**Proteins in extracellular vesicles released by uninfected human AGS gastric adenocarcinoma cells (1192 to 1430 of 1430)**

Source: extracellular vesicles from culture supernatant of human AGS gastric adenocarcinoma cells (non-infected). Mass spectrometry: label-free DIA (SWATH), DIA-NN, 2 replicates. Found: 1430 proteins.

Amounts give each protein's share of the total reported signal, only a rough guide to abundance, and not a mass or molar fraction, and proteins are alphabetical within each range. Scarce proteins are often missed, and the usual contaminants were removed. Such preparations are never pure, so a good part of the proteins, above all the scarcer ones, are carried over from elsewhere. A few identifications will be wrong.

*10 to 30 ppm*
  ACACA, Acetyl-CoA carboxylase 1	annotated in: cytoplasm and cytosol
  ACADVL, Very long-chain specific acyl-CoA dehydrogenase, mitochondrial	annotated in: mitochondrion
  ADD1, Alpha-adducin	annotated in: cytoplasm and cytoskeleton
  ADH5, Alcohol dehydrogenase class-3	annotated in: cytoplasm
  ADK, Adenosine kinase	annotated in: nucleus and cytoplasm
  AGL, Glycogen debranching enzyme	annotated in: cytoplasm
  AKR1A1, Aldo-keto reductase family 1 member A1	annotated in: cytoplasm and cytosol
  AKR1B1, Aldo-keto reductase family 1 member B1	annotated in: cytoplasm
  AKR7A3, Aldo-keto reductase family 7 member A3	annotated in: cytoplasm
  ALDOC, Fructose-bisphosphate aldolase C
  ANKFY1, Rabankyrin-5	annotated in: cytoplasm and endosome membrane
  AP3B1, AP-3 complex subunit beta-1	annotated in: cytoplasmic vesicle and clathrin-coated vesicle membrane
  AP3D1, AP-3 complex subunit delta-1	annotated in: cytoplasm and Golgi
  APLP2, Amyloid beta precursor like protein 2	annotated in: cell membrane and nucleus
  ATP6V1H, V-type proton ATPase subunit H	annotated in: cytoplasmic vesicle and clathrin-coated vesicle membrane
  ATRN, Attractin	annotated in: cell membrane and secreted
  B3GNT3, N-acetyllactosaminide beta-1,3-N-acetylglucosaminyltransferase 3	annotated in: Golgi
  BAG6, Large proline-rich protein BAG6	annotated in: cytoplasm and cytosol
  BROX, BRO1 domain-containing protein BROX	annotated in: nucleus
  CDK6, Cyclin-dependent kinase 6	annotated in: cytoplasm and nucleus
  CEACAM1, Cell adhesion molecule CEACAM1	annotated in: cell membrane and lateral cell membrane
  CLSTN3, Calsyntenin-3	annotated in: postsynaptic cell membrane and endoplasmic reticulum
  CMAS, N-acylneuraminate cytidylyltransferase	annotated in: nucleus
  CNDP2, Cytosolic non-specific dipeptidase	annotated in: cytoplasm
  COLGALT1, Procollagen galactosyltransferase 1	annotated in: endoplasmic reticulum
  COPG2, Coatomer subunit gamma-2	annotated in: cytoplasm and cytosol
  COPS4, COP9 signalosome complex subunit 4	annotated in: cytoplasm and nucleus
  COPZ1, Coatomer subunit zeta-1	annotated in: cytoplasm and Golgi
  CPSF2, Cleavage and polyadenylation specificity factor subunit 2	annotated in: nucleus
  CPSF3, Cleavage and polyadenylation specificity factor subunit 3	annotated in: nucleus
  CSTF1, Cleavage stimulation factor subunit 1	annotated in: nucleus
  CTNNA1, Catenin alpha-1	annotated in: cytoplasm and cytoskeleton
  DCK, Deoxycytidine kinase	annotated in: nucleus
  DDR1, Epithelial discoidin domain-containing receptor 1	annotated in: cell membrane and secreted
  DDX60, Probable ATP-dependent RNA helicase DDX60	annotated in: cytoplasm
  DIS3, Exosome complex exonuclease RRP44	annotated in: cytoplasm and nucleus
  DLST, Dihydrolipoyllysine-residue succinyltransferase component of 2-oxoglutarate dehydrogenase complex, mitochondrial	annotated in: mitochondrion and nucleus
  DNAJC7, DnaJ homolog subfamily C member 7	annotated in: cytoplasm and nucleus
  DSG2, Desmoglein-2	annotated in: cell membrane and cell junction
  ECHDC1, Ethylmalonyl-CoA decarboxylase	annotated in: cytoplasm and cytosol
  EEF1B2, Elongation factor 1-beta
  EEF1E1, Eukaryotic translation elongation factor 1 epsilon-1	annotated in: cytoplasm and cytosol
  EIF3K, Eukaryotic translation initiation factor 3 subunit K	annotated in: nucleus and cytoplasm
  EIF3M, Eukaryotic translation initiation factor 3 subunit M	annotated in: cytoplasm
  EML4, Echinoderm microtubule-associated protein-like 4	annotated in: cytoplasm and cytoskeleton
  ERO1A, ERO1-like protein alpha	annotated in: endoplasmic reticulum and Golgi
  ERP44, Endoplasmic reticulum resident protein 44	annotated in: endoplasmic reticulum
  FAM3C, Protein FAM3C	annotated in: secreted and cytoplasmic vesicle
  FH, Fumarate hydratase, mitochondrial	annotated in: mitochondrion and cytoplasm
  FLII, Protein flightless-1 homolog	annotated in: nucleus and cytoplasm
  FLRT3, Leucine-rich repeat transmembrane protein FLRT3	annotated in: cell membrane and presynaptic cell membrane
  GMPPA, Mannose-1-phosphate guanylyltransferase regulatory subunit alpha	annotated in: cytoplasm
  GNA11, Guanine nucleotide-binding protein subunit alpha-11	annotated in: cell membrane and cytoplasm
  GNPDA1, Glucosamine-6-phosphate deaminase 1	annotated in: cytoplasm
  GOLM1, Golgi membrane protein 1	annotated in: Golgi
  GPC4, Glypican-4	annotated in: cell membrane and secreted
  GRHPR, Glyoxylate reductase/hydroxypyruvate reductase
  GRN, Progranulin	annotated in: secreted and lysosome
  GRWD1, Glutamate-rich WD repeat-containing protein 1	annotated in: nucleus and nucleolus
  GSPT1, Eukaryotic peptide chain release factor GTP-binding subunit ERF3A
  HAT1, Histone acetyltransferase type B catalytic subunit	annotated in: nucleus and mitochondrion
  HDAC2, Histone deacetylase 2	annotated in: nucleus and cytoplasm
  HDAC3, Histone deacetylase 3	annotated in: nucleus and chromosome
  HK2, Hexokinase-2	annotated in: mitochondrion and cytoplasm
  HNRNPA2B1, Heterogeneous nuclear ribonucleoproteins A2/B1	annotated in: nucleus and nucleoplasm
  HNRNPH2, Heterogeneous nuclear ribonucleoprotein H2	annotated in: nucleus and nucleoplasm
  HSPA9, Stress-70 protein, mitochondrial	annotated in: mitochondrion and nucleus
  IDH3B, Isocitrate dehydrogenase [NAD] subunit beta, mitochondrial	annotated in: mitochondrion
  IFI35, Interferon-induced 35 kDa protein	annotated in: cytoplasm and nucleus
  IFIT3, Interferon-induced protein with tetratricopeptide repeats 3	annotated in: cytoplasm and mitochondrion
  IPO4, Importin-4	annotated in: cytoplasm and nucleus
  KDM1A, Lysine-specific histone demethylase 1A	annotated in: nucleus and chromosome
  KLC1, Kinesin light chain 1	annotated in: cell projection and growth cone
  KPNA3, Importin subunit alpha-4	annotated in: cytoplasm and nucleus
  KPNA6, Importin subunit alpha-7
  LNPEP, Leucyl-cystinyl aminopeptidase	annotated in: cell membrane and secreted
  MAPK13, Mitogen-activated protein kinase 13
  MAPK3, Mitogen-activated protein kinase 3	annotated in: cytoplasm and nucleus
  MCM3, DNA replication licensing factor MCM3	annotated in: nucleus and chromosome
  MED23, Mediator of RNA polymerase II transcription subunit 23	annotated in: nucleus
  MGAT1, Alpha-1,3-mannosyl-glycoprotein 2-beta-N-acetylglucosaminyltransferase	annotated in: Golgi and cytoplasm
  MTREX, Exosome RNA helicase MTR4	annotated in: nucleus and nucleoplasm
  MVD, Diphosphomevalonate decarboxylase	annotated in: cytoplasm
  MYG1, MYG1 exonuclease	annotated in: nucleus and nucleoplasm
  MYO10, Unconventional myosin-X	annotated in: cytoplasm and cytosol
  MYO18A, Unconventional myosin-XVIIIa	annotated in: Golgi and cytoplasm
  NAA50, N-alpha-acetyltransferase 50	annotated in: cytoplasm and nucleus
  NADSYN1, Glutamine-dependent NAD(+) synthetase
  NAE1, NEDD8-activating enzyme E1 regulatory subunit	annotated in: cell membrane
  NDRG1, Protein NDRG1	annotated in: cytoplasm and cytosol
  NHERF1, Na(+)/H(+) exchange regulatory cofactor NHE-RF1	annotated in: cytoplasm and apical cell membrane
  NOL6, Nucleolar protein 6	annotated in: nucleus and nucleolus
  NOP10, H/ACA ribonucleoprotein complex subunit 3	annotated in: nucleus and nucleolus
  NOTCH1, Neurogenic locus notch homolog protein 1	annotated in: cell membrane and late endosome membrane
  NRP1, Neuropilin-1	annotated in: secreted and mitochondrion
  NSF, Vesicle-fusing ATPase	annotated in: cytoplasm
  NUDT21, Cleavage and polyadenylation specificity factor subunit 5	annotated in: nucleus and cytoplasm
  NUMA1, Nuclear mitotic apparatus protein 1	annotated in: nucleus and nucleoplasm
  NUP133, Nuclear pore complex protein Nup133	annotated in: nucleus and nuclear pore complex
  NUP155, Nuclear pore complex protein Nup155	annotated in: nucleus and nuclear pore complex
  NUP85, Nuclear pore complex protein Nup85	annotated in: nucleus and nuclear pore complex
  NUP93, Nuclear pore complex protein Nup93	annotated in: nucleus and nuclear pore complex
  OAF, Out at first protein homolog
  OAT, Ornithine aminotransferase, mitochondrial	annotated in: mitochondrion
  PABPC1, Polyadenylate-binding protein 1	annotated in: cytoplasm and stress granule
  PACSIN3, Protein kinase C and casein kinase substrate in neurons protein 3	annotated in: cytoplasm and cell membrane
  PAPOLA, Poly(A) polymerase alpha	annotated in: cytoplasm and nucleus
  PAPSS1, Bifunctional 3'-phosphoadenosine 5'-phosphosulfate synthase 1
  PARD6B, Partitioning defective 6 homolog beta	annotated in: cytoplasm and cell membrane
  PDIA4, Protein disulfide-isomerase A4	annotated in: endoplasmic reticulum and melanosome
  PFAS, Phosphoribosylformylglycinamidine synthase	annotated in: cytoplasm
  PLS1, Plastin-1	annotated in: cytoplasm and cell projection
  PMPCA, Mitochondrial-processing peptidase subunit alpha	annotated in: mitochondrion
  PMPCB, Mitochondrial-processing peptidase subunit beta	annotated in: mitochondrion
  POLR2C, DNA-directed RNA polymerase II subunit RPB3	annotated in: nucleus
  POLR2E, DNA-directed RNA polymerases I, II, and III subunit RPABC1	annotated in: nucleus and nucleolus
  PPL, Periplakin	annotated in: cell junction and desmosome
  PPP1R7, Protein phosphatase 1 regulatory subunit 7	annotated in: nucleus
  PPP4C, Serine/threonine-protein phosphatase 4 catalytic subunit	annotated in: cytoplasm and nucleus
  PRDX5, Peroxiredoxin-5, mitochondrial	annotated in: mitochondrion and cytoplasm
  PRKAR2A, cAMP-dependent protein kinase type II-alpha regulatory subunit	annotated in: cytoplasm and cell membrane
  PRPSAP2, Phosphoribosyl pyrophosphate synthase-associated protein 2
  PTP4A1, Protein tyrosine phosphatase type IVA 1	annotated in: cell membrane and early endosome
  PTPN1, Tyrosine-protein phosphatase non-receptor type 1	annotated in: endoplasmic reticulum
  PTPRE, Receptor-type tyrosine-protein phosphatase epsilon	annotated in: cell membrane and cytoplasm
  PUS7, Pseudouridylate synthase 7 homolog	annotated in: nucleus
  PYCR3, Pyrroline-5-carboxylate reductase 3	annotated in: cytoplasm
  QTRT2, Queuine tRNA-ribosyltransferase accessory subunit 2	annotated in: cytoplasm and mitochondrion
  RAB18, Ras-related protein Rab-18	annotated in: endoplasmic reticulum and Golgi
  RAB25, Ras-related protein Rab-25	annotated in: cell membrane and cytoplasmic vesicle
  RAB3GAP2, Rab3 GTPase-activating protein non-catalytic subunit	annotated in: cytoplasm and endoplasmic reticulum
  RAB5A, Ras-related protein Rab-5A	annotated in: cell membrane and early endosome membrane
  RALA, Ras-related protein Ral-A	annotated in: cell membrane and cleavage furrow
  RANGAP1, Ran GTPase-activating protein 1	annotated in: cytoplasm and nucleus
  RBBP7, Histone-binding protein RBBP7	annotated in: nucleus
  REEP6, Receptor expression-enhancing protein 6	annotated in: endoplasmic reticulum and cytoplasmic vesicle
  RNF213, E3 ubiquitin-protein ligase RNF213	annotated in: cytoplasm and cytosol
  RNMT, mRNA cap guanine-N(7) methyltransferase	annotated in: nucleus
  ROCK2, Rho-associated protein kinase 2	annotated in: cytoplasm and cell membrane
  RPA1, Replication protein A 70 kDa DNA-binding subunit	annotated in: nucleus and pml body
  RPA2, Replication protein A 32 kDa subunit	annotated in: nucleus and pml body
  RPRD1B, Regulation of nuclear pre-mRNA domain-containing protein 1B	annotated in: nucleus
  RRM1, Ribonucleoside-diphosphate reductase large subunit	annotated in: cytoplasm
  RRP9, U3 small nucleolar RNA-interacting protein 2	annotated in: nucleus and nucleolus
  S100P, Protein S100-P	annotated in: nucleus and cytoplasm
  SAE1, SUMO-activating enzyme subunit 1	annotated in: nucleus
  SAR1A, Small COPII coat GTPase SAR1A	annotated in: endoplasmic reticulum and Golgi
  SCYL1, N-terminal kinase-like protein	annotated in: cytoplasm and cytoskeleton
  SCYL2, SCY1-like protein 2	annotated in: cytoplasmic vesicle and clathrin-coated vesicle
  SDHA, Succinate dehydrogenase [ubiquinone] flavoprotein subunit, mitochondrial	annotated in: mitochondrion
  SEC24A, Protein transport protein Sec24A	annotated in: cytoplasmic vesicle and copii-coated vesicle membrane
  SEC24D, Protein transport protein Sec24D	annotated in: cytoplasmic vesicle and copii-coated vesicle membrane
  SEH1L, Nucleoporin SEH1	annotated in: chromosome and centromere
  SEPTIN10, Septin-10	annotated in: cytoplasm and cytoskeleton
  SIGIRR, Single Ig IL-1-related receptor	annotated in: membrane
  SLC38A1, Sodium-coupled neutral amino acid symporter 1	annotated in: cell membrane
  SLK, STE20-like serine/threonine-protein kinase	annotated in: cytoplasm
  SMAD1/SMAD5, Mothers against decapentaplegic homolog 1	annotated in: cytoplasm and nucleus
  SMPDL3B, Acid sphingomyelinase-like phosphodiesterase 3b	annotated in: secreted and cell membrane
  SNX1, Sorting nexin-1	annotated in: endosome membrane and Golgi
  SNX6, Sorting nexin-6	annotated in: early endosome and early endosome membrane
  SPR, Sepiapterin reductase	annotated in: cytoplasm
  STIP1, Stress-induced-phosphoprotein 1	annotated in: cytoplasm and nucleus
  STRN, Striatin	annotated in: cytoplasm and membrane
  STXBP1, Syntaxin-binding protein 1	annotated in: cytoplasm and cytosol
  TBC1D10B, TBC1 domain family member 10B	annotated in: cytoplasm and cell membrane
  TGFB1, Transforming growth factor beta-1 proprotein	annotated in: secreted and extracellular space
  THOC6, THO complex subunit 6	annotated in: nucleus
  THOP1, Thimet oligopeptidase	annotated in: cytoplasm
  TIGAR, Fructose-2,6-bisphosphatase TIGAR	annotated in: cytoplasm and nucleus
  TNPO3, Transportin-3	annotated in: nucleus and cytoplasm
  TPP2, Tripeptidyl-peptidase 2	annotated in: cytoplasm and nucleus
  TPT1, Translationally-controlled tumor protein	annotated in: cytoplasm
  TRMT1, tRNA (guanine(26)-N(2))-dimethyltransferase	annotated in: mitochondrion and nucleus
  TST, Thiosulfate sulfurtransferase	annotated in: mitochondrion
  TTC38, Tetratricopeptide repeat protein 38
  TXNDC17, Thioredoxin domain-containing protein 17	annotated in: cytoplasm
  TXNIP, Thioredoxin-interacting protein	annotated in: cytoplasm and nucleus
  UBE2D3/UBE2D2, Ubiquitin-conjugating enzyme E2 D3	annotated in: cell membrane and endosome membrane
  UBE2K, Ubiquitin-conjugating enzyme E2 K	annotated in: cytoplasm
  UBE2O, (E3-independent) E2 ubiquitin-conjugating enzyme	annotated in: cytoplasm and nucleus
  UCHL3, Ubiquitin carboxyl-terminal hydrolase isozyme L3	annotated in: cytoplasm
  USP10, Ubiquitin carboxyl-terminal hydrolase 10	annotated in: cytoplasm and nucleus
  USP24, Ubiquitin carboxyl-terminal hydrolase 24
  USP5, Ubiquitin carboxyl-terminal hydrolase 5	annotated in: cytoplasm and stress granule
  VPS25, Vacuolar protein-sorting-associated protein 25	annotated in: cytoplasm and endosome membrane
  XPNPEP1, Xaa-Pro aminopeptidase 1	annotated in: cytoplasm and cytosol
  YARS1, Tyrosine--tRNA ligase, cytoplasmic	annotated in: cytoplasm and nucleus
  YKT6, Synaptobrevin homolog YKT6	annotated in: cytoplasm and cytosol

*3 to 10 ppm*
  ADRM1, Proteasomal ubiquitin receptor ADRM1	annotated in: cytoplasm and nucleus
  AHCYL1/AHCYL2, S-adenosylhomocysteine hydrolase-like protein 1	annotated in: endoplasmic reticulum and cytoplasm
  BPNT1, 3'(2'),5'-bisphosphate nucleotidase 1
  CCAR1, Cell division cycle and apoptosis regulator protein 1	annotated in: cytoplasm and perinuclear region
  CMPK1, UMP-CMP kinase	annotated in: nucleus and cytoplasm
  COASY, Bifunctional coenzyme A synthase	annotated in: cytoplasm and mitochondrion
  COG8, Conserved oligomeric Golgi complex subunit 8	annotated in: Golgi
  COMT, Catechol O-methyltransferase	annotated in: cytoplasm and cell membrane
  CUL2, Cullin-2	annotated in: nucleus
  CUL3, Cullin-3	annotated in: nucleus and Golgi
  DBNL, Drebrin-like protein	annotated in: cytoplasm and cytoskeleton
  DCTN1, Dynactin subunit 1	annotated in: cytoplasm and cytoskeleton
  DHX16, Pre-mRNA-splicing factor ATP-dependent RNA helicase DHX16	annotated in: nucleus and nucleoplasm
  EIF2B4, Translation initiation factor eIF2B subunit delta	annotated in: cytoplasm and cytosol
  EIF5, Eukaryotic translation initiation factor 5	annotated in: cytoplasm
  EIF5A, Eukaryotic translation initiation factor 5A-1	annotated in: cytoplasm and nucleus
  ELP3, Elongator complex protein 3	annotated in: cytoplasm and nucleus
  EXOSC10, Exosome complex component 10	annotated in: cytoplasm and nucleus
  FBXO22, F-box only protein 22	annotated in: cytoplasm and nucleus
  FDXR, NADPH:adrenodoxin oxidoreductase, mitochondrial	annotated in: mitochondrion
  GNPNAT1, Glucosamine 6-phosphate N-acetyltransferase	annotated in: Golgi and endosome membrane
  GSTM3, Glutathione S-transferase Mu 3	annotated in: cytoplasm
  HMGB1, High mobility group protein B1	annotated in: nucleus and chromosome
  HNRNPDL, Heterogeneous nuclear ribonucleoprotein D-like	annotated in: nucleus and cytoplasm
  HSPE1, 10 kDa heat shock protein, mitochondrial	annotated in: mitochondrion
  IBA57, Iron-sulfur cluster assembly factor IBA57, mitochondrial	annotated in: mitochondrion
  IPO9, Importin-9	annotated in: cytoplasm and nucleus
  ISG20, Interferon-stimulated gene 20 kDa protein	annotated in: nucleus and nucleolus
  ITM2B, Integral membrane protein 2B	annotated in: Golgi and cell membrane
  KLC2, Kinesin light chain 2	annotated in: cytoplasm and cytoskeleton
  LFNG, Beta-1,3-N-acetylglucosaminyltransferase lunatic fringe	annotated in: Golgi
  LIMS1, LIM and senescent cell antigen-like-containing domain protein 1	annotated in: cell junction and focal adhesion
  MRE11, Double-strand break repair protein MRE11	annotated in: nucleus and chromosome
  MYO1E, Unconventional myosin-Ie	annotated in: cytoplasm and cytoskeleton
  NDUFV1, NADH dehydrogenase [ubiquinone] flavoprotein 1, mitochondrial	annotated in: mitochondrion
  OPA1, Dynamin-like GTPase OPA1, mitochondrial	annotated in: mitochondrion
  PLIN3, Perilipin-3	annotated in: lipid droplet and endosome membrane
  PM20D2, Xaa-Arg dipeptidase
  PPP2R5E, Serine/threonine-protein phosphatase 2A 56 kDa regulatory subunit epsilon isoform	annotated in: cytoplasm
  PPP3CA, Protein phosphatase 3 catalytic subunit alpha	annotated in: cytoplasm and cell membrane
  PPP6C, Serine/threonine-protein phosphatase 6 catalytic subunit	annotated in: mitochondrion and cytoplasm
  PRSS12, Neurotrypsin	annotated in: secreted
  PSMD4, 26S proteasome non-ATPase regulatory subunit 4
  QDPR, Dihydropteridine reductase
  RAD50, DNA repair protein RAD50	annotated in: nucleus and chromosome
  RO60, RNA-binding protein RO60	annotated in: cytoplasm
  SEC24C, Protein transport protein Sec24C	annotated in: cytoplasmic vesicle and copii-coated vesicle membrane
  STK26, Serine/threonine-protein kinase 26	annotated in: cytoplasm and Golgi
  SUCLA2, Succinate--CoA ligase [ADP-forming] subunit beta, mitochondrial	annotated in: mitochondrion
  WDR26, WD repeat-containing protein 26	annotated in: cytoplasm and nucleus